NUP50, Nucleoporin 50, Chlorocebus sabaeus

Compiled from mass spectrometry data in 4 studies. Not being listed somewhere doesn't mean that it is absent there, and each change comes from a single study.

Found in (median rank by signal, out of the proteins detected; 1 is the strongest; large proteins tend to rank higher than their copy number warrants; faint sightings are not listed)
Vero E6 cells (Chlorocebus sabaeus with Severe acute respiratory syndrome coronavirus 2); rank 1500 of 4400 (3 studies, 1300 to 2400)
Vero E6 cells; rank 1600 of 5100 (2 studies, 1400 to 1900)
COS-7 cells; rank 2800 of 7900 (1 study)